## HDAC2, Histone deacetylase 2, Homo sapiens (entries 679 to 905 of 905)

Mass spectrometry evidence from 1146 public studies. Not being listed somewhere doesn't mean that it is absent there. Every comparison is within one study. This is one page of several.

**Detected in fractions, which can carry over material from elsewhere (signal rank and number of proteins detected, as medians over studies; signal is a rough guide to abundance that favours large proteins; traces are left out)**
  HD-MB03 cells, nucleus; rank 280 of 2200 (1 study)
  fibroblasts, nucleus (Homo sapiens with Murine respirovirus); rank 490 of 6600 (1 study)
  fetal cortex cerebroids, soluble ECM fraction; rank 320 of 2800 (1 study)
  fibroblasts, nucleus; rank 520 of 6600 (1 study)
  Jurkat cells, nucleus; rank 310 of 1900 (1 study)
  SH-SY5Y cells, extracellular neuromelanin-like granules; rank 310 of 1900 (1 study)
  naive pluripotent stem cells, chromatin; rank 540 of 5600 (1 study)
  iPSC-derived cortical neurons, insoluble fraction; rank 440 of 3200 (1 study)
  BLaER1 cells, chromatin; rank 540 of 4800 (1 study)
  coronary artery endothelial cells, nucleus; rank 260 of 1200 (1 study)
  iPSC-derived cardiac fibroblast matrix, decellularized extracellular matrix; rank 630 of 5700 (1 study)
  keratinocytes, integrin adhesion complexes; rank 320 of 1500 (1 study)
  U2OS cells, chromatin; rank 530 of 3600 (2 studies, 400 to 660)
  PLB-985 cells, extracellular vesicles; rank 350 of 1500 (1 study)
  rhabdomyosarcoma cells, membranes; rank 600 of 4500 (1 study)
  HL-60 cells, nucleus; rank 400 of 1900 (1 study)
  HEK293F cells, cytoplasm; rank 730 of 5700 (1 study)
  HEK293 cells, polysome fractions 9-10; rank 520 of 2900 (1 study)
  fetal cortex cerebroids, cellular CHAPS-soluble fraction; rank 530 of 2700 (1 study)
  HEK293 cells, nucleoplasm; rank 640 of 4000 (1 study)
  glioblastoma cells, mitochondria-associated membranes; rank 930 of 7500 (1 study)
  RPE1 cells, chromatin; rank 730 of 4600 (1 study)
  U2OS cells, nucleus; rank 450 of 1600 (1 study)
  K562 cells, NP-40-soluble fraction; rank 840 of 5400 (1 study)
  SH-SY5Y cells, cell surface; rank 560 of 2300 (1 study)
  foreskin fibroblasts, nucleus; rank 780 of 4500 (1 study)
  Jurkat cells, extracellular vesicles; rank 470 of 1600 (1 study)
  HAP1 cells, nucleus; rank 580 of 2400 (1 study)
  HEK293T cells, microsomes; rank 1000 of 6400 (1 study)
  HCT116 cells, nucleus; rank 680 of 2500 (2 studies, 670 to 690)
  16HBE14o- cells, microvesicles; rank 860 of 3800 (1 study)
  SW480 cells, culture medium; rank 1000 of 5100 (1 study)
  IMR-90 cells, insoluble fraction; rank 1200 of 7300 (1 study)
  HEK293T cells, REEP5-positive ER membrane vesicles; rank 890 of 3700 (1 study)
  HEK293 cells, cytosol; rank 880 of 3500 (1 study)
  kidney organoids, cellular fraction; rank 950 of 4100 (1 study)
  H1299 cells, nuclear inclusions; rank 890 of 3300 (1 study)
  LS1034 cells, culture medium; rank 1200 of 5700 (1 study)
  NGP cells, plasma membrane; rank 1200 of 5500 (1 study)
  U2OS cells, microtubule-enriched residue; rank 850 of 2800 (1 study)
  HEK293 cells, Sarkosyl-soluble fraction; rank 950 of 3300 (1 study)
  engineered vascular tissue, ECM-enriched extract (guanidine); rank 1600 of 7800 (1 study)
  neuroblastoma xenograft, plasma membrane; rank 1200 of 4200 (1 study)
  A549 cells, late endosomes (Homo sapiens with Influenza A virus); rank 1500 of 7200 (1 study)
  Huh7 cells, cytoplasm; rank 1500 of 5700 (1 study)
  fibroblasts, cytosol; rank 1800 of 6100 (1 study)
  fibroblasts, cytosol (Homo sapiens with Murine respirovirus); rank 1800 of 5900 (1 study)
  A549 cells, early endosomes (Homo sapiens with Influenza A virus); rank 2200 of 7400 (1 study)

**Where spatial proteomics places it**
  nucleus; U2OS cells, NCI-H1568 cells, NCI-H1975 cells, NCI-H2009 cells, NCI-H727 cells, liver, HEK293 cells, SGBS adipocytes, SGBS preadipocytes, THP-1 cells, iNeurons, HCT116 cells

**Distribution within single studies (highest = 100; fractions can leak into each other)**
  bone cancer cell lines 100, endometrium cancer cell lines 75, urinary tract cancer cells 73, esophagus cancer cell lines 68, down to kidney cancer cell lines 37
  embryoid bodies 100, induced pluripotent stem cells 76, foreskin fibroblasts 28
  induced pluripotent stem cells 100, HT-29 cells 52, RKO cells 17
  SUP-B15 cells cell surface 100, RS4;11 cells cell surface 91, BV-173 cells cell surface 82, TOM-1 cells cell surface 74, down to EBV B lymphoblastoid cells cell surface 45
  SET-2 cells 100, UT-7 cells 94, THP-1 cells 91, NB4 cells 88, down to SD-1 cells 36
  embryonic stem cells 100, 2102Ep cells 47, foreskin fibroblasts 20
  induced pluripotent stem cells 100, HUVEC 19, iPSC-derived endothelial cells 19
  fractions of trophectoderm stem cells: nanovesicles 100, whole 80
  stromal vascular fraction 100, white adipose tissue 46, adipocytes 37
  Huh7 cells 100, Hep3B cells 96, HLF cells 88, HuH-6 cells 81, down to SNU-387 cells 41
  Panc 10.05 cells 100, MIA PaCa-2 cells 88, SW1990 cells 72, HPAC cells 65, down to AsPC-1 cells 42
  Huh7 cells 100, Hep3B cells 95, HLF cells 87, Huh-6 cells 81, down to SNU-387 cells 40
  GIN8 cells 100, GIN31 cells 70, GIN28 cells 47, astrocytes 44
  fractions of neural stem cells: nucleus 100, whole 27, cytosol 18
  fractions of MDA-MB-231 cells: small extracellular vesicles 100, large extracellular vesicles 71, blebbisomes 24, motile vesicles 19

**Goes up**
  primary B cells isolated from human peripheral blood and cultured | EBV infection (2 days) vs uninfected | 1.3× (n=3)
  primary human brain microvascular endothelial cells | paraquat (100 µM, 24 h) vs untreated | 2.6× (n=3)
  surgically resected breast tissue from patients with triple-negative breast cancer | triple-negative breast tumor vs matched adjacent non-tumor tissue | 1.8× (n=9)
  human BT-549 breast cancer cells vs human MCF-10A breast epithelial cells | BT-549 triple-negative breast cancer cells vs non-tumorigenic MCF-10A cells | 1.6× (n=9)
  colon tissue of patients with metastatic colorectal cancer | primary colorectal carcinoma vs normal adjacent mucosa | 2.4× (n=4)
  crude chromatin fraction of human HEK293 cells | heat shock vs control | 1.5× (n=3)
  human HEK293T cells | MLN4924 (2 µM, 24 h) vs DMSO | 1.7× (n=3)
  human HEK293T cells | MG132 vs DMSO in complete medium | 1.9× (n=4)
  human HEK293T cells | MLN4924 vs DMSO in complete medium | 1.9× (n=4)
  human HEK293T cells | MG132 vs DMSO in cysteine-free medium | 2.4× (n=4)
  human HEK293T cells | MLN4924 vs DMSO in cysteine-free medium | 2× (n=4)
  hepatic progenitor cells (day 9 of differentiation) derived from human embryonic stem cells | HNF4A DNA-binding domain deletion vs wild type, at day 9 | 1.6× (n=4)
  human HFF-1 foreskin fibroblasts | HCMV infection (72 h) vs mock, in ZAP knockout cells | 1.7× (n=4)
  human induced pluripotent stem cells 201B7 vs human dermal fibroblasts HDF1388 in culture | iPSC 201B7 vs parental dermal fibroblasts | 4.1× (n=3)
  small extracellular vesicles from the supernatant of human iPSC-derived astrocytes | JC polyomavirus infection (day 21) vs mock infection | quantified only in JCPyV D21 (n=4)
  small extracellular vesicles from the supernatant of human iPSC-derived astrocytes | JC polyomavirus infection (day 28) vs mock infection | quantified only in JCPyV D28 (n=4)
  human KOLF2.1J iPSCs differentiated into neurons in culture | day 3 of neuronal differentiation vs undifferentiated iPSCs | 1.5× (n=5)
  liver tissue from patients with hepatocellular carcinoma | hepatocellular carcinoma tumor vs adjacent non-tumor tissue | 2.8× (n=124)
  formalin-fixed paraffin-embedded liver tissue from patients with hepatocellular carcinoma | lymphocyte-rich hepatocellular carcinoma vs adjacent normal tissue | 2.1× (n=13)
  early-stage non-small cell lung cancer tumours | large cell neuroendocrine carcinoma vs adenocarcinoma | 2× (n=10)
  extracellular vesicles secreted by human MOLM-14 acute myeloid leukemia cells | 100 nM crenolanib vs DMSO control | 1.4× (n=3)
  extracellular vesicles secreted by human MOLM-14 acute myeloid leukemia cells | 10 nM crenolanib plus 50 nM HPI-1 vs DMSO control | 1.4× (n=3)
  formalin-fixed paraffin-embedded pancreas tissue from people | acinar cell carcinoma vs normal | 2.1× (n=9)
  formalin-fixed paraffin-embedded pancreas tissue from people | pancreatoblastoma vs normal | 2.8× (n=9)
  laser-microdissected grey matter of temporal cortex from human post-mortem brain | semantic dementia vs non-demented controls | 1.7× (n=22)
  culture supernatant of human THP-1 cells | TNF plus cycloheximide (24 h) vs before treatment | 1.5× (n=4)
  human U251 glioblastoma cells | 10 µM ALGERNON (72 h) vs untreated | 1.5× (n=3)
  human U251 glioblastoma cells carrying doxycycline-inducible shRNA | DYRK1A knockdown (doxycycline 72 h) vs same cells without doxycycline | 1.5× (n=3)
  culture supernatant of human U937 cells | TNF plus Smac mimetic plus IDN-6556 (3 h) vs untreated | 1.8× (n=4)
  culture supernatant of human U937 cells | TNF plus Smac mimetic plus IDN-6556 (7 h) vs untreated | 3× (n=4)

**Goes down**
  human 1BR3-hTERT immortalized fibroblasts | 6 Gy irradiation (48 h) vs untreated, in PBRM1 knockout cells | 1.5× (n=2)
  human 22Rv1 prostate cancer cells vs human RWPE-1 benign prostate epithelial cells | 22Rv1 prostate cancer cells vs benign RWPE-1 cells, both in MEM | 1.6× (n=3)
  human A375 melanoma cells | vemurafenib (24 h) vs untreated | 1.7× (n=3)
  human A549 lung adenocarcinoma cells | bleomycin (60 ug/mL, 72 h) vs DMSO control | 1.6× (n=5)
  human cerebral organoids derived from stem cells | day 120 vs day 0 of differentiation | 1.4× (n=4)
  differentiated epithelial cells of human colon organoids grown in vitro vs stem cells of human colon organoids grown in vitro | differentiated cells vs stem cells | 1.7× (n=3)
  conditioned medium of human DiFi colorectal cancer cells | 3D bioreactor vs 2D plate culture, supermeres | quantified only in Supermere 2D (n=3)
  human EW-7 Ewing sarcoma cells with doxycycline-inducible EWSR1-FLI1 shRNA | doxycycline-induced EWSR1-FLI1 knockdown vs untreated | 1.6× (n=3)
  urea-soluble insoluble fraction of human HEK293 cells transfected with huntingtin exon 1 constructs | Httex1 72Q vs Httex1 16Q | 2.3× (n=3)
  human FreeStyle 293-F (HEK293) suspension cells | AAV5 triple transfection (72 h) vs mock transfection | 1.7× (n=3)
  human HEK293 cells | BI03058451 (1 µM, 24 h) vs DMSO | 1.3× (n=3)
  human HEK293 cells | cycloheximide (100 µg/ml, 24 h) vs DMSO | 1.4× (n=3)
  human HEK293 cells | CC-885 (1 µM, 24 h) vs DMSO | 1.4× (n=3)
  lysosomes purified from human HEK293T cells | LYSET knockout vs wild type | 2.5× (n=3)
  human induced pluripotent stem cells undergoing hepatogenic differentiation | day 12 of hepatogenic differentiation vs day 0 undifferentiated | 5× (n=4)
  human induced pluripotent stem cells undergoing hepatogenic differentiation | day 12 of HC3X differentiation vs day 0 undifferentiated | 7.9× (n=4)
  human induced pluripotent stem cells undergoing hepatogenic differentiation | day 20 of HC3X differentiation vs day 0 undifferentiated | 7.4× (n=4)
  human hTERT RPE-1 retinal pigment epithelial cells | ionizing radiation-induced senescence vs proliferating cells | 3.4× (n=4)
  human imBMEP-A immortalized bone marrow erythroid progenitor cells | day 7 vs day 0 of differentiation | 4.6× (n=8)
  NP-40-insoluble fraction of human IMR90 lung fibroblasts | replicative senescent vs proliferative | 1.6× (n=4)
  NP-40-soluble fraction of human IMR90 lung fibroblasts | replicative senescent vs proliferative, both ATP-supplemented | 1.5× (n=4)
  total lysate of human IMR90 lung fibroblasts | replicative senescent vs proliferative | 1.5× (n=4)
  proliferative early-passage human IMR90 lung fibroblasts | Inflachromene (5 days) vs untreated | 2.1× (n=3)
  proliferative early-passage human IMR90 lung fibroblasts | serum starvation (0.01% FBS, 1 day) vs complete medium | 1.6× (n=3)
  induced hepatocytes differentiated from human iPSCs in culture vs human induced pluripotent stem cells | induced hepatocytes vs iPSCs, both control | 2.2× (n=5)
  human hiPSC-derived Ngn2-induced neurons vs human hiPSCs | Ngn2-induced neurons (18 days) vs hiPSCs | 2.8× (n=2)
  human iPSC-derived NGN2-induced glial-free excitatory neurons (igNeurons) differentiated from iPSCs | 9 days of differentiation vs undifferentiated iPSCs | 1.7× (n=3)
  human iPSC-derived NGN2-induced glial-free excitatory neurons (igNeurons) differentiated from iPSCs | day 40 neurons vs undifferentiated iPSCs | 3.6× (n=3)
  human iPSC-derived cells carrying doxycycline-inducible NGN2, cultured feeder-free | day 14 of neuronal induction vs undifferentiated iPSCs | 1.5× (n=3)
  human iPSC-derived cardiomyocytes | day 60 vs day 5 of maturation, wild type | 2.7× (n=3)
  human iPSC-derived cardiomyocytes | day 60 vs day 5 of maturation, cTnC D65A mutant | 2.4× (n=3)
  human iPSC-derived endothelial cells vs human induced pluripotent stem cells | iPSC-derived endothelial cells (day 21) vs undifferentiated iPSCs | 4.4× (n=3)
  human induced pluripotent stem cells differentiated into keratinocytes in culture | day 17 of differentiation vs day 0 | 2.1× (n=5)
  human KOLF2.1J iPSCs differentiated into neurons in culture | day 28 of neuronal differentiation vs undifferentiated iPSCs | 1.6× (n=5)
  human Ff-I01 iPSCs differentiated into hepatocyte-like cells in 2D culture | day 11 of differentiation vs day 0 iPSCs | 1.3× (n=3)
  human Ff-I01 iPSCs differentiated into hepatocyte-like cells in 2D culture | day 13 of differentiation vs day 0 iPSCs | 2× (n=3)
  human Ff-I01 iPSCs differentiated into hepatocyte-like cells in 2D culture | day 17 of differentiation vs day 0 iPSCs | 3.4× (n=2)
  human Ff-I01 iPSCs differentiated into hepatocyte-like cells in 2D culture | day 21 of differentiation vs day 0 iPSCs | 3.9× (n=3)
  lysosomes isolated by Lyso-IP from human K562 CRISPRi cells (total lysosomal extract) | MYLIP knockdown vs non-targeting control | 1.4× (n=3)
  lysosomes isolated by Lyso-IP from human K562 CRISPRi cells (total lysosomal extract) | ATP6V1E1 knockdown vs non-targeting control | 2.4× (n=3)
  immortalized human KM155C25 skeletal muscle satellite cells | differentiation day 3 (72 h) vs proliferating myoblasts (day -1) | 1.3× (n=3)
  immortalized human KM155C25 skeletal muscle satellite cells | differentiation day 4 (96 h) vs proliferating myoblasts (day -1) | 1.4× (n=3)
  human LNCaP cells grown in charcoal-stripped serum medium | 10 nM R1881 vs ethanol vehicle | 1.7× (n=3)
  human MCF7 breast cancer cells | STARD7 shRNA knockdown vs control shRNA | 2× (n=3)
  human MCF7 breast cancer cells | long-term estrogen-deprived (LTED) vs parental, both serum-starved and unstimulated | 2× (n=3)
  human MCF7 breast cancer cells | long-term estrogen-deprived (LTED) cells in their own estrogen-free medium vs parental cells in normal medium | 2× (n=3)
  human MCF7 breast cancer cells | long-term estrogen deprivation vs parental regular medium | 1.7× (n=3)
  human MDA-MB-231 breast cancer cells | palbociclib (7 days) vs DMSO, in serum-containing medium | 2.6× (n=2)
  human MDA-MB-231 breast cancer cells | palbociclib (7 days) vs DMSO, serum-free medium for the last 24 h | 2.2× (n=3)
  serum-free culture medium of human MDA-MB-231 breast cancer cells | palbociclib (7 days) vs DMSO | 1.6× (n=3)
  human MDA-MB-231 triple-negative breast cancer cells | radioresistant vs parental (radiosensitive) | 1.7× (n=3)
  WHO grade I meningioma tumour tissue from patients | formalin-fixed paraffin-embedded vs fresh frozen preservation | 4.6× (n=8)
  human MHH-ES-1 Ewing sarcoma cells with doxycycline-inducible EWSR1-FLI1 shRNA | doxycycline-induced EWSR1-FLI1 knockdown vs untreated | 1.6× (n=3)
  primary human myotubes differentiated in culture from skeletal muscle myoblasts in serum-free medium | day 10 vs day 1 of differentiation, with IGF1 | 1.5× (n=4)
  iPSC-derived neural stem cells from human donors | 3D neurosphere culture vs 2D monolayer culture | 1.7× (n=5)
  pancreatic cells differentiated in vitro from human embryonic stem cell line HUES8 | day 59 duct-like organoids vs day 13 pancreatic progenitors | 1.8× (n=3)
  human PC3 prostate cancer cells vs human RWPE-1 benign prostate epithelial cells | PC3 prostate cancer cells vs benign RWPE-1 cells, both in MEM | 1.8× (n=3)
  human PC-3 prostate cancer cells | β-boswellic acid (50 µM, 48 h) vs untreated | 1.5× (n=3)
  human ReNcell neural stem cells differentiated into neurons | day 18 vs day 0 of neuronal induction, 2D culture | 2.3× (n=2)
  human RPE1 cells arrested in G1 with palbociclib | palbociclib 6 days vs 2 days | 1.5× (n=3)
  human RPE1 cells arrested in G1 with palbociclib | palbociclib alone (enlarged) vs palbociclib plus Torin1 for 6 days | 1.5× (n=3)
  human RPE1 cells arrested in G1 with palbociclib | enlarged cells vs contact-inhibited cells, both in palbociclib for 6 days | 1.4× (n=3)
  human SH-SY5Y neuroblastoma cells | differentiation for 10 days vs undifferentiated, wild type | 1.8× (n=3)
  PMA-differentiated human THP-1 macrophages vs human THP-1 cells | PMA-differentiated M0 macrophages vs undifferentiated THP-1 monocytes | 1.9× (n=3)
  human U937 promonocytic cells | DON plus prostratin vs untreated | 1.4× (n=3)
  human WaGa Merkel cell carcinoma cells | TA shRNA knockdown vs no knockdown, both with doxycycline for 9 days | 1.6× (n=3)
  human WI-38 fibroblast cells | aging vs control | 2.7×

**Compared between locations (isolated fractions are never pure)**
  Homo sapiens | embryonal carcinoma cells vs foreskin fibroblasts | 2.6× higher (n=3)
  Homo sapiens A549 cells | late vs early endosomes, infected without amphotericin B | 1.6× higher (n=3)
  Homo sapiens | primary adipocytes vs stromal vascular fraction | 2.7× lower (n=7)
  Homo sapiens | blood outgrowth endothelial cells vs umbilical vein endothelial cells, both untreated | 1.7× lower (n=3)
  archival FFPE triple-negative breast cancer tissue, laser-microdissected cellular neighborhoods | immune-enriched vs tumor-enriched cellular neighborhood | 1.9× lower (n=4)
  Homo sapiens CD4+ T cells | nucleus vs cytosol, resting cells | 3.2× higher (n=3)
  Homo sapiens cultured cells | nucleus vs cytoplasm in mock-infected cells | 3.6× higher (n=4)
  conditioned medium of human DiFi colorectal cancer cells | supermeres vs extracellular vesicle pellet, 2D culture | 2.8× lower (n=3)
  conditioned medium of human DiFi colorectal cancer cells | supermeres vs extracellular vesicle pellet, 3D culture | quantified only in EV pellet 3D (n=3)
  Homo sapiens | embryonic stem cells vs foreskin fibroblasts | 5× higher (n=3)
  Homo sapiens | fibroblasts vs iPSCs | 2.7× lower (n=3)
  Homo sapiens | foreskin fibroblasts vs H9 embryonic stem cells | 1.5× lower (n=3)
  Homo sapiens | foreskin fibroblasts vs HS980 embryonic stem cells | 1.6× lower (n=3)
  Homo sapiens foreskin fibroblasts | nuclear vs cytoplasmic fraction, mock-infected | 15× higher (n=3)
  Homo sapiens HEK293F cells | nuclear fraction vs cytoplasmic fraction | 7.6× higher (n=4)
  Homo sapiens | HT-29 cells vs iPSCs | 1.9× lower (n=3)
  Homo sapiens | Huh-7 Lunet hepatoma cells vs HEK293 cells | 1.6× lower (n=4)
  Homo sapiens | HUVECs vs iPSCs | 4.7× lower (n=3)
  Homo sapiens iPSC-derived cortical neurons | neurites vs somata, wild-type ZNF804A | 1.9× lower (n=5)
  sorted cells of the IDH1-mutant astrocytoma-derived line LGG275 after growth factor withdrawal | CD44-negative GLAST-negative oligodendrocyte-like cells vs CD44-positive GLAST-positive astrocyte-like cells | 1.9× higher (n=3)
  Homo sapiens | liver sinusoidal endothelial cells vs hepatocytes | 3.8× higher (n=3)
  Homo sapiens | low-density vs normal-density neutrophils, both from G-CSF-treated donors | 2.8× higher (n=6)
  extracellular vesicles from human MDA-MB-231 breast cancer cells | MoVes vs small EVs | 5.2× lower (n=3)
  human neural stem cells | nucleus vs whole cell input | 3.6× higher (n=4)
  human neural stem cells | nucleus vs cytosol | 5.3× higher (n=4)
  Homo sapiens | RKO cells vs iPSCs | 5.8× lower (n=3)
  Homo sapiens cell surface | RS4;11 B-ALL cells vs EBV B lymphoblastoid cells | 2× higher (n=3)
  human SW480 colorectal cancer cells | small extracellular vesicles vs cell lysate | quantified only in SW480 lysate (n=3)
  human SW620 colorectal cancer cells | small membrane-bound remnants vs cell lysate | quantified only in SW620 lysate (n=3)
  Homo sapiens | whole adipose tissue vs stromal vascular fraction | 2× lower (n=7)

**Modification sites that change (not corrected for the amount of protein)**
  K144 acetylation (Q92769): human HAP1 cells | HDAC2 knockout with catalytically inactive HDAC2 vs wild type | 2.1× lower (n=3)
  K221 acetylation (Q92769): human HAP1 cells | catalytically inactive HDAC2 transgene vs wild type | 1.6× higher (n=3)
  K439 acetylation (Q92769): human HAP1 cells | MS-275 (3 µM, 6 h) vs untreated | 1.3× higher (n=3)
  K439 acetylation (Q92769): human HAP1 cells | MS-275 (3 µM, 24 h) vs untreated | 2.2× higher (n=3)
  K439 acetylation (Q92769): human HAP1 cells | catalytically inactive HDAC2 transgene vs wild type | 2× higher (n=3)
  K439 acetylation (Q92769): human JJN3 multiple myeloma cells | KANSL2 knockout vs wild type | 1.5× lower (n=4)
  K474 acetylation (Q92769): human HAP1 cells | catalytically inactive HDAC2 transgene vs wild type | 1.6× lower (n=3)
  K474 acetylation (Q92769): human HAP1 cells | HDAC2 knockout with catalytically inactive HDAC2 vs wild type | 4.2× lower (n=3)
  K478 acetylation (Q92769): human HAP1 cells | MS-275 (3 µM, 24 h) vs untreated | 1.9× higher (n=3)
  K478 acetylation (Q92769): human HAP1 cells | catalytically inactive HDAC2 transgene vs wild type | 1.7× lower (n=3)
  K478 acetylation (Q92769): human HAP1 cells | HDAC2 knockout with catalytically inactive HDAC2 vs wild type | 3.8× lower (n=3)
  K75 acetylation (Q92769): human HAP1 cells | catalytically inactive HDAC2 transgene vs wild type | 1.5× higher (n=3)
  K9 ubiquitination (GlyGly-Lys) (Q92769): human A549-ACE2 cells | SARS-CoV-2 infection (24 h) vs mock | 2.7× lower (n=4)
  S394 phosphorylation (Q92769): human HMEC-1 microvascular endothelial cells | calcium ionophore-derived EVs (30 min) vs PBS | 1.5× lower (n=3)
  S394 phosphorylation (Q92769): human OVCAR5 ovarian cancer cells | cisplatin for 24 h vs untreated, V5 control cells | 2.2× higher (n=4)
  S394 phosphorylation (Q92769): human retinal pigment epithelial cells | okadaic acid vs untreated | 1.4× lower (n=3)
  S394 phosphorylation (Q92769): differentiated human SGBS adipocytes at day 12 | 2 µM rosiglitazone vs solvent control | 1.6× lower (n=4)
  S394 phosphorylation (Q92769): human skin-derived mast cells cultured from skin | SCF (30 min) vs untreated | 1.6× lower (n=3)
  S394 phosphorylation (Q92769): human skin-derived mast cells cultured from foreskin tissue | SCF (30 min) vs untreated | 1.6× lower (n=3)
  S394 phosphorylation (Q92769): human SW-480 colorectal adenocarcinoma cells | LB-100 (4 µM, 12 h) vs untreated | 1.7× lower (n=4)
  S4 phosphorylation (Q92769): human PANC-1 pancreatic carcinoma cells | vvDD-IL2 vaccinia virus infection vs mock | 1.7× higher (n=4)
  S4 phosphorylation (Q92769): human RPE-1 retinal pigment epithelial cells | DYRK1A(WT)-SFB overexpression vs parental | 2.3× lower (n=4)
  S4 phosphorylation (Q92769): human RPE-1 retinal pigment epithelial cells | kinase-dead DYRK1A(K188R)-SFB vs wild-type DYRK1A-SFB overexpression | 2× higher (n=4)
  S411 phosphorylation (Q92769): human HCT116 cells | Salmonella infection (30 min) vs uninfected | 1.5× higher (n=3)
  S422 phosphorylation (Q92769): human MM.1S multiple myeloma cells | z-VAD-FMK added to carfilzomib vs carfilzomib alone | 4.2× lower (n=3)
  S422 phosphorylation (Q92769): human retinal pigment epithelial cells | USP7 inhibitor (2 h) vs untreated | 1.9× lower (n=3)
  S422 phosphorylation (Q92769): human retinal pigment epithelial cells | USP7 inhibitor (4 h) vs untreated | 2.4× lower (n=2)
  S422 phosphorylation (Q92769): human retinal pigment epithelial cells | okadaic acid vs untreated | 2× lower (n=3)
  S422 phosphorylation (Q92769): human SW-480 colorectal adenocarcinoma cells | LB-100 (4 µM, 12 h) vs untreated | 1.7× lower (n=4)
  S422 phosphorylation (Q92769): human SW837 colorectal cancer cells | MRTX1257 (24 h) vs DMSO | 1.5× higher (n=4)
  S422 and/or S424 phosphorylation (Q92769): differentiated human SGBS adipocytes at day 12 | 2 µM rosiglitazone vs solvent control | 1.7× lower (n=4)
  S424 phosphorylation (Q92769): human NCI-H358 lung cancer cells | MRTX1257 (24 h) vs DMSO | 1.6× higher (n=4)
  S424 phosphorylation (Q92769): human MIA PaCa-2 pancreatic cancer cells | MRTX1257 (24 h) vs DMSO | 1.5× higher (n=4)
  S424 phosphorylation (Q92769): human RPE1 epithelial cells | DYRK1B-SFB overexpression (doxycycline, 36 h) vs DYRK1B control line | 1.7× lower (n=2)
  S424 phosphorylation (Q92769): human SW-480 colorectal adenocarcinoma cells | LB-100 (4 µM, 12 h) vs untreated | 2× lower (n=4)
  S471 phosphorylation (Q92769): human PANC-1 pancreatic carcinoma cells | vvDD-IL2 vaccinia virus infection vs mock | 1.5× higher (n=4)